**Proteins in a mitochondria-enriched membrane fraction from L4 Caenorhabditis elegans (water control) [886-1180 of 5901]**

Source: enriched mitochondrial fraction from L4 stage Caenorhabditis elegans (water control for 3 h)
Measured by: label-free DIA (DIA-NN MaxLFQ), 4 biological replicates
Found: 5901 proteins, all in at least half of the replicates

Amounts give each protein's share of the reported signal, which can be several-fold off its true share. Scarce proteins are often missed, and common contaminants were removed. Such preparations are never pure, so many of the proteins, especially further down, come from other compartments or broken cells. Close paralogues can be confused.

| Gene or accession | Name | Amount (ppm) | Seen in |
| --- | --- | --- | --- |
| Y80D3A.2a | AAA_12 domain-containing protein | 120 | 4/4 |
| rab-10 | Ras-related protein Rab-10 | 120 | 4/4 |
| alh-9 | Putative aldehyde dehydrogenase family 7 member A1 homolog | 120 | 4/4 |
| F57A8.2b | Protein YIF1 | 120 | 4/4 |
| F35G12.2 | Isocitrate dehydrogenase | 120 | 4/4 |
| F47B7.2a | Sulfhydryl oxidase | 120 | 4/4 |
| C25H3.9 | NADH dehydrogenase [ubiquinone] 1 beta subcomplex subunit 5, mitochondrial | 120 | 4/4 |
| Y59A8B.10a | KH domain-containing protein | 120 | 4/4 |
| Y111B2A.20a |  | 120 | 4/4 |
| F32A5.5b |  | 120 | 4/4 |
| pro-3 | Protein SDA1 homolog | 120 | 4/4 |
| C01G8.5b | Moesin\/ezrin\/radixin homolog 1 | 120 | 4/4 |
| egl-4 | cGMP-dependent protein kinase egl-4 | 120 | 4/4 |
| pgk-1 | Probable phosphoglycerate kinase | 120 | 4/4 |
| C01F6.5 | FoP_duplication domain-containing protein | 120 | 4/4 |
| Y45G12B.2 | Zinc finger protein-like 1 homolog | 120 | 4/4 |
| F21G4.2 |  | 120 | 4/4 |
| ZK418.9a |  | 120 | 4/4 |
| ugt-48 | Putative UDP-glucuronosyltransferase ugt-48 | 120 | 4/4 |
| T10B5.3a | Utp12 domain-containing protein | 120 | 4/4 |
| plin-1 | Perilipin-1 homolog | 120 | 4/4 |
| ifb-1 | Intermediate filament protein ifb-1 | 120 | 4/4 |
| C31C9.2 |  | 120 | 4/4 |
| B0416.5 | Uncharacterized protein B0416.5 | 120 | 4/4 |
| fce-1 | CAAX prenyl protease 1 homolog | 120 | 4/4 |
| K10C2.1 | Carboxypeptidase | 120 | 4/4 |
| dpyd-1 | Dihydropyrimidine dehydrogenase [NADP(+)] | 120 | 4/4 |
| K08D10.4 |  | 120 | 4/4 |
| K01D12.11 | glutathione S-transferase | 120 | 4/4 |
| rps-12 | Small ribosomal subunit protein eS12 | 120 | 4/4 |
| rpn-7 | 26S proteasome non-ATPase regulatory subunit 6 | 120 | 4/4 |
| Y71H2AM.4 |  | 120 | 4/4 |
| odr-4 | Odorant response abnormal protein 4 | 120 | 4/4 |
| F59A2.1a |  | 120 | 4/4 |
| mek-2 | Dual specificity mitogen-activated protein kinase kinase mek-2 | 120 | 4/4 |
| got-1.2 | Aspartate aminotransferase, cytoplasmic | 120 | 4/4 |
| R53.5 | Peroxiredoxin-like 2A | 120 | 4/4 |
| T08H10.1 | Aldo_ket_red domain-containing protein | 120 | 4/4 |
| nlp-36 | Neuropeptide-like peptide 36 | 110 | 2/4 |
| asp-3 | Aspartic protease 3 | 110 | 4/4 |
| mev-1 | Succinate dehydrogenase cytochrome b560 subunit, mitochondrial | 110 | 4/4 |
| gstk-1 | Glutathione S-transferase kappa 1 | 110 | 4/4 |
| idhb-1 | Probable isocitrate dehydrogenase [NAD] subunit beta, mitochondrial | 110 | 4/4 |
| R05D3.6 | Putative ATP synthase subunit epsilon, mitochondrial | 110 | 4/4 |
| F57B1.3 | Col_cuticle_N domain-containing protein | 110 | 4/4 |
| W09B6.1c | Acetyl-CoA carboxylase | 110 | 4/4 |
| F25B4.1 | Aminomethyltransferase | 110 | 4/4 |
| C34C12.8 | GrpE protein homolog, mitochondrial | 110 | 4/4 |
| T07C4.9a | Annexin | 110 | 4/4 |
| ufl-1 | E3 UFM1-protein ligase 1 homolog | 110 | 4/4 |
| AC3.5 | Aminopeptidase-like protein AC3.5 | 110 | 4/4 |
| F54C9.2 | Heat shock 70 kDa protein 13 | 110 | 4/4 |
| top-1 | DNA topoisomerase 1 | 110 | 4/4 |
| emr-1 | Emerin homolog 1 | 110 | 4/4 |
| snrp-200 | U5 small nuclear ribonucleoprotein 200 kDa helicase | 110 | 4/4 |
| C46F4.2a | long-chain-fatty-acid-CoA ligase | 110 | 4/4 |
| Y57G11C.12 |  | 110 | 4/4 |
| E01G4.6 |  | 110 | 4/4 |
| garr-1 | Probable H/ACA ribonucleoprotein complex subunit 1-like protein | 110 | 4/4 |
| F44E2.8 | Uncharacterized protein F44E2.8 | 110 | 4/4 |
| Y34B4A.9 |  | 110 | 4/4 |
| F26H9.6 |  | 110 | 4/4 |
| zyg-9 | Zygote defective protein 9 | 110 | 4/4 |
| mogs-1 | Mannosyl-oligosaccharide glucosidase | 110 | 4/4 |
| C53D5.5a |  | 110 | 4/4 |
| C01H6.8a |  | 110 | 4/4 |
| T20H4.3a | Proline--tRNA ligase | 110 | 4/4 |
| ZK20.3 | UV excision repair protein RAD23 | 110 | 4/4 |
| Y57A10A.26 |  | 110 | 4/4 |
| unc-50 | Protein unc-50 | 110 | 4/4 |
| Y37E3.16 | Solute carrier family 40 protein | 110 | 4/4 |
| C35B1.5 | Thioredoxin domain-containing protein | 110 | 4/4 |
| F09F7.4a | 3-hydroxyisobutyryl-CoA hydrolase, mitochondrial | 110 | 4/4 |
| pbs-3 | Proteasome subunit beta type-3 | 110 | 4/4 |
| pmt-1 | Phosphoethanolamine N-methyltransferase 1 | 110 | 4/4 |
| unc-43 | Calcium/calmodulin-dependent protein kinase type II | 110 | 4/4 |
| ubc-7 | Probable ubiquitin-conjugating enzyme E2 7 | 110 | 4/4 |
| R10E4.2g |  | 110 | 4/4 |
| R09F10.1 |  | 110 | 4/4 |
| F44E7.9 |  | 110 | 4/4 |
| F35B12.2 |  | 110 | 4/4 |
| gly-3 | Polypeptide N-acetylgalactosaminyltransferase 3 | 110 | 4/4 |
| F39H11.5 | Proteasome subunit beta | 110 | 4/4 |
| M01D7.7a |  | 110 | 4/4 |
| Y66D12A.9a |  | 110 | 4/4 |
| F23C8.5a | Electron transfer flavoprotein subunit beta | 110 | 4/4 |
| sars-1 | Probable serine--tRNA ligase, cytoplasmic | 110 | 4/4 |
| F58H7.2 | Amidase domain-containing protein | 110 | 4/4 |
| T28D6.6a | OBG-type G domain-containing protein | 110 | 4/4 |
| Y60A3A.7 | Hydrolase_4 domain-containing protein | 110 | 4/4 |
| F20D1.9 |  | 110 | 4/4 |
| ppm-1.G | Protein phosphatase ppm-1.G | 110 | 4/4 |
| ugt-60 | Putative UDP-glucuronosyltransferase ugt-60 | 110 | 4/4 |
| inx-5 | Innexin-5 | 110 | 4/4 |
| maco-1 | Macoilin | 110 | 4/4 |
| K12H4.7 | Putative serine protease K12H4.7 | 110 | 4/4 |
| mrpl-44 | Large ribosomal subunit protein mL44 | 110 | 4/4 |
| F09G8.7 | Uncharacterized protein F09G8.7 | 110 | 4/4 |
| ZK328.2 | Tr-type G domain-containing protein | 110 | 4/4 |
| snr-4 | Probable small nuclear ribonucleoprotein Sm D2 | 110 | 4/4 |
| cdkr-3 | CDK5RAP3 protein homolog | 110 | 4/4 |
| C18A3.3 | Probable rRNA-processing protein EBP2 homolog | 110 | 4/4 |
| F32B6.2 |  | 110 | 4/4 |
| T06D8.9 | Store-operated calcium entry-associated regulatory factor | 110 | 4/4 |
| W09D10.3 |  | 110 | 4/4 |
| unc-60 | Actin-depolymerizing factor 2, isoform c | 110 | 4/4 |
| W01A8.4 | NADH dehydrogenase [ubiquinone] 1 beta subcomplex subunit 4 | 110 | 4/4 |
| ZK1025.2 |  | 110 | 4/4 |
| gly-7 | Probable N-acetylgalactosaminyltransferase 7 | 110 | 4/4 |
| F28C6.8b |  | 110 | 4/4 |
| Y62E10A.12a | U6 snRNA-associated Sm-like protein LSm3 | 110 | 4/4 |
| C44B7.11 | Putative endoplasmic reticulum metallopeptidase 1-B | 100 | 4/4 |
| Y54G2A.4 | Major facilitator superfamily domain-containing protein 5 | 100 | 4/4 |
| B0361.10 |  | 100 | 4/4 |
| H21P03.1 | HTH cro\/C1-type domain-containing protein | 100 | 4/4 |
| C15H11.4 |  | 100 | 4/4 |
| F31D4.3 | Peptidylprolyl isomerase | 100 | 4/4 |
| glt-1 | Excitatory amino acid transporter | 100 | 4/4 |
| Y59E9AL.7 | t-SNARE coiled-coil homology domain-containing protein | 100 | 4/4 |
| C34G6.4a |  | 100 | 4/4 |
| C05C10.3 | Probable succinyl-CoA:3-ketoacid coenzyme A transferase, mitochondrial | 100 | 4/4 |
| F37A4.1 | Uncharacterized protein F37A4.1 | 100 | 4/4 |
| ZK550.3 | Peptidase_M3 domain-containing protein | 100 | 4/4 |
| mrps-17 | Small ribosomal subunit protein uS17m | 100 | 4/4 |
| Y45G5AL.1a |  | 100 | 4/4 |
| Y34D9A.10 | Vesicle-fusing ATPase | 100 | 4/4 |
| T02D1.5 |  | 100 | 4/4 |
| C04C11.2 | Arrestin_C domain-containing protein | 100 | 4/4 |
| Y48E1C.4a |  | 100 | 4/4 |
| paic-1 | Probable multifunctional protein ADE2 | 100 | 4/4 |
| F48C1.6 |  | 100 | 4/4 |
| R07B7.3a |  | 100 | 4/4 |
| mua-6 | Intermediate filament protein ifa-2 | 100 | 4/4 |
| H19N07.1a | Tr-type G domain-containing protein | 100 | 4/4 |
| F53B1.4 | NAD(P)-bd_dom domain-containing protein | 100 | 4/4 |
| W08E3.2 | Protein CASC3 | 100 | 4/4 |
| K07A3.1a | Fructose-bisphosphatase | 100 | 4/4 |
| ZK270.2d | Moesin\/ezrin\/radixin homolog 1 | 100 | 4/4 |
| Y49E10.20 |  | 100 | 4/4 |
| D1081.8 |  | 100 | 4/4 |
| T05E12.6a | CUB_2 domain-containing protein | 100 | 4/4 |
| C06E1.9 | Uncharacterized protein C06E1.9 | 100 | 4/4 |
| K09D9.2 | Cytochrome P450 family | 100 | 4/4 |
| sqv-6 | Xylosyltransferase sqv-6 | 100 | 4/4 |
| ran-3 | Regulator of chromosome condensation | 100 | 4/4 |
| inx-16 | Innexin-16 | 100 | 4/4 |
| DC2.3b | Galectin | 100 | 4/4 |
| K07C5.8a | Striatin domain-containing protein | 100 | 4/4 |
| F44F4.11 | Tubulin alpha chain | 100 | 4/4 |
| nduf-6 | Probable NADH dehydrogenase [ubiquinone] iron-sulfur protein 6, mitochondrial | 100 | 4/4 |
| Y113G7A.3 | Protein transport protein SEC23 | 99 | 4/4 |
| kin-3 | Casein kinase II subunit alpha | 99 | 4/4 |
| T10H9.5a | ABC transmembrane type-1 domain-containing protein | 99 | 4/4 |
| Y105E8A.2 |  | 99 | 4/4 |
| T13C2.6a | EGF-like domain-containing protein | 99 | 4/4 |
| Y37E3.17a |  | 99 | 4/4 |
| K08D10.3a |  | 99 | 4/4 |
| T10E10.2 | Col_cuticle_N domain-containing protein | 99 | 4/4 |
| lmtr-2 | Ragulator complex protein LAMTOR2 homolog | 99 | 4/4 |
| tomm-22 | Mitochondrial import receptor subunit TOM22 homolog | 99 | 4/4 |
| F22B8.7 | MOSC domain-containing protein | 99 | 4/4 |
| nmt-1 | Probable glycylpeptide N-tetradecanoyltransferase | 98 | 4/4 |
| nrf-5 | Nose resistant to fluoxetine protein 5 | 98 | 4/4 |
| csn-6 | COP9 signalosome complex subunit 6 | 98 | 4/4 |
| C10G8.5b | Na_Ca_ex domain-containing protein | 98 | 4/4 |
| C01F1.2 |  | 98 | 4/4 |
| F15D3.7 |  | 98 | 4/4 |
| D1014.3a |  | 98 | 4/4 |
| F45H10.3 | NADH dehydrogenase [ubiquinone] 1 alpha subcomplex subunit 7 | 98 | 4/4 |
| catp-8 | Probable manganese-transporting ATPase catp-8 | 98 | 4/4 |
| sar-1 | Small COPII coat GTPase SAR1 | 98 | 4/4 |
| gpdh-3 | Probable glycerol-3-phosphate dehydrogenase, mitochondrial | 98 | 4/4 |
| daf-41 | Co-chaperone protein daf-41 | 98 | 4/4 |
| T06A1.5 | Glycosyltransferase family 92 protein | 98 | 4/4 |
| gsy-1 | Glycogen [starch] synthase | 98 | 4/4 |
| scpl-4 | Mitochondrial import inner membrane translocase subunit TIM50 | 98 | 4/4 |
| prx-12 | Peroxisome assembly protein 12 | 98 | 4/4 |
| R11A8.5 | Prostaglandin E synthase 2 | 97 | 4/4 |
| F02E8.3 | AP complex subunit sigma | 97 | 4/4 |
| R06C1.4 | RRM domain-containing protein | 97 | 4/4 |
| R07H5.2a | Calponin-homology (CH) domain-containing protein | 97 | 4/4 |
| ZC8.4a |  | 97 | 4/4 |
| bckd-1A | 2-oxoisovalerate dehydrogenase subunit alpha, mitochondrial | 97 | 4/4 |
| rpt-4 | Probable 26S proteasome regulatory subunit 10B | 97 | 4/4 |
| M05D6.6 |  | 97 | 4/4 |
| kin-2 | cAMP-dependent protein kinase regulatory subunit | 97 | 4/4 |
| Y105E8B.5 | Hypoxanthine phosphoribosyltransferase | 97 | 4/4 |
| srf-3 | UDP-galactose/UDP-N-acetylglucosamine transporter srf-3 | 97 | 4/4 |
| Y71F9B.2 | Phosphatidate cytidylyltransferase, mitochondrial | 97 | 4/4 |
| misc-1 | Mitochondrial 2-oxoglutarate/malate carrier protein | 96 | 4/4 |
| dhc-1 | Dynein heavy chain, cytoplasmic | 96 | 4/4 |
| C25D7.6 | DNA replication licensing factor MCM3 | 96 | 4/4 |
| H43I07.2 | RPOLD domain-containing protein | 96 | 4/4 |
| F15E11.1 |  | 96 | 4/4 |
| K05C4.2 | Protein jagunal homolog | 96 | 4/4 |
| tag-131 | Neuferricin homolog | 96 | 4/4 |
| Y32H12A.3 |  | 96 | 4/4 |
| let-721 | Electron transfer flavoprotein-ubiquinone oxidoreductase, mitochondrial | 96 | 4/4 |
| Y39B6A.33 | Ribosome biogenesis protein NOP53 | 96 | 4/4 |
| C18F3.2b | Fibronectin type-III domain-containing protein | 95 | 4/4 |
| K02F3.2 | Probable calcium-binding mitochondrial carrier K02F3.2 | 95 | 4/4 |
| F23B2.6 | FoP_duplication domain-containing protein | 95 | 4/4 |
| Y53G8AR.3a |  | 95 | 4/4 |
| F38A5.2a |  | 95 | 4/4 |
| Y71F9AM.4a | Conserved oligomeric Golgi complex subunit 3 | 95 | 4/4 |
| K04G7.10 | U1 small nuclear ribonucleoprotein 70 kDa | 95 | 4/4 |
| C34E10.11 |  | 95 | 4/4 |
| rsks-1 | Ribosomal protein S6 kinase beta | 95 | 4/4 |
| C24H10.5 |  | 95 | 4/4 |
| C25A1.4 |  | 94 | 4/4 |
| adss-1 | Adenylosuccinate synthetase | 94 | 4/4 |
| R31.2a | ANK_REP_REGION domain-containing protein | 94 | 4/4 |
| F57F5.1 | Pept_C1 domain-containing protein | 94 | 4/4 |
| sti-1 | Stress-induced-phosphoprotein 1 | 94 | 4/4 |
| adr-1 | A-to-I RNA editing regulator adr-1 | 94 | 4/4 |
| C44C1.2 | GH18 domain-containing protein | 93 | 4/4 |
| R05F9.10 | SGTA_dimer domain-containing protein | 93 | 4/4 |
| R05F9.6 | Phosphoglucomutase (alpha-D-glucose-1,6-bisphosphate-dependent) | 93 | 4/4 |
| ima-2 | Importin subunit alpha-2 | 93 | 4/4 |
| B0350.2f |  | 92 | 4/4 |
| F25B4.7 | ADP\/ATP translocase | 92 | 4/4 |
| ifb-2 | Intermediate filament protein ifb-2 | 92 | 4/4 |
| hil-5 | Histone H1.5 | 92 | 4/4 |
| W06H3.3a | CTP synthase | 92 | 4/4 |
| F56B3.11a | Mitochondrial import inner membrane translocase subunit Tim21 | 92 | 4/4 |
| F09B12.1b |  | 92 | 4/4 |
| pfn-3 | Profilin-3 | 92 | 4/4 |
| T19B10.2 |  | 92 | 4/4 |
| mog-2 | Probable U2 small nuclear ribonucleoprotein A' | 92 | 4/4 |
| T05C3.5 |  | 92 | 4/4 |
| syx-5 | Putative syntaxin-5 | 92 | 4/4 |
| F13D11.4 | 3Beta_HSD domain-containing protein | 91 | 4/4 |
| Y54H5A.1 | CAF1C_H4-bd domain-containing protein | 91 | 4/4 |
| Y71G12B.8 | RNA helicase | 91 | 4/4 |
| F30A10.6 | SAC domain-containing protein | 91 | 4/4 |
| ubxn-4 | UBX domain-containing protein 4 | 90 | 4/4 |
| H34C03.2b | Ubiquitin carboxyl-terminal hydrolase | 90 | 4/4 |
| F58B3.1 |  | 90 | 4/4 |
| F56A11.5a | MOSC domain-containing protein | 90 | 4/4 |
| M7.1 | Ubiquitin-conjugating enzyme E2 2 | 90 | 4/4 |
| rde-12 | DEAD-box ATP-dependent RNA helicase rde-12 | 90 | 4/4 |
| lap-2 | Putative aminopeptidase W07G4.4 | 90 | 4/4 |
| H04M03.4 | Amino_oxidase domain-containing protein | 90 | 4/4 |
| F11G11.12 | Col_cuticle_N domain-containing protein | 89 | 4/4 |
| H43I07.3a | Dolichyl-phosphate beta-glucosyltransferase | 89 | 4/4 |
| C37C3.2 | Eukaryotic translation initiation factor 5 | 89 | 4/4 |
| F13E6.1 | Uncharacterized protein F13E6.1 | 89 | 4/4 |
| nubp-1 | Cytosolic Fe-S cluster assembly factor NUBP1 homolog | 89 | 4/4 |
| T25C12.3 |  | 89 | 4/4 |
| Y57A10A.18e | MATH domain-containing protein | 89 | 4/4 |
| akap-1 | KH domain-containing protein akap-1 | 89 | 4/4 |
| R02D3.1a | Lysine ketoglutarate reductase | 89 | 4/4 |
| Y39G8B.1a | Aldo_ket_red domain-containing protein | 89 | 4/4 |
| F30H5.1 | UNC45-central domain-containing protein | 88 | 4/4 |
| Y67D8C.5a | HECT-type E3 ubiquitin transferase | 88 | 4/4 |
| ZK1307.1 | Uncharacterized protein ZK1307.1 | 88 | 4/4 |
| cri-3 | Conserved regulator of innate immunity protein 3 | 88 | 4/4 |
| pqn-59 | Prion-like (glutamine/asparagine-rich) domain bearing protein pqn-59 | 88 | 4/4 |
| R151.7 | HATPase_c domain-containing protein | 88 | 4/4 |
| cpr-5 | Cathepsin B-like cysteine proteinase 5 | 88 | 4/4 |
| Y92H12BR.2 |  | 88 | 4/4 |
| C15H9.8a | Peroxisomal assembly protein PEX3 | 88 | 4/4 |
| wdr-12 | Ribosome biogenesis protein WDR12 homolog | 88 | 4/4 |
| ubc-13 | Ubiquitin-conjugating enzyme E2 13 | 88 | 4/4 |
| let-60 | Ras protein let-60 | 87 | 4/4 |
| rpn-12 | 26S proteasome non-ATPase regulatory subunit 8 | 87 | 4/4 |
| D1054.15a | WD_REPEATS_REGION domain-containing protein | 87 | 4/4 |
| C27H6.4c | TPR_REGION domain-containing protein | 87 | 4/4 |
| Y82E9BR.18 |  | 87 | 4/4 |
| ldh-1 | L-lactate dehydrogenase | 87 | 4/4 |
| C01B10.11 |  | 87 | 4/4 |
| F11G11.5 | Brain protein I3 | 87 | 4/4 |
| hmgs-1 | Hydroxymethylglutaryl-CoA synthase | 87 | 4/4 |
| K08C7.2 | Flavin-containing monooxygenase | 87 | 4/4 |
| Y71G10AL.1b |  | 87 | 4/4 |
| dnj-2 | DnaJ homolog dnj-2 | 86 | 4/4 |
| M01D7.2a | Secretory carrier-associated membrane protein | 86 | 4/4 |
| D2013.5 | Dynamin-like 120 kDa protein, mitochondrial | 86 | 4/4 |
| pas-2 | Proteasome subunit alpha type-2 | 86 | 4/4 |
| bli-4 | Endoprotease bli-4 | 86 | 4/4 |
| F42A10.1 |  | 86 | 4/4 |
| ZK1073.1 | Uncharacterized protein ZK1073.1 | 85 | 4/4 |
| pam-1 | Puromycin-sensitive aminopeptidase | 85 | 4/4 |
| acox-3 | Acyl-coenzyme A oxidase acox-3 | 85 | 4/4 |
| gmpr-1 | GMP reductase | 85 | 4/4 |
| cni-1 | Protein cornichon homolog 1 | 85 | 4/4 |
| dnj-1 | DnaJ homolog subfamily B member 1 | 85 | 4/4 |
| Y54H5A.2 | Protein HGH1 homolog | 85 | 4/4 |
| ruvb-1 | RuvB-like 1 | 85 | 4/4 |
| K02F3.11 | RRM domain-containing protein | 85 | 4/4 |
| W10G11.19 |  | 85 | 4/4 |
| C17H12.1a | WD_REPEATS_REGION domain-containing protein | 85 | 4/4 |
| nsf-1 | Vesicle-fusing ATPase | 85 | 4/4 |
| mrps-18C | Large ribosomal subunit protein uL3m | 85 | 4/4 |
| T05B11.3 | Clathrin light chain | 85 | 4/4 |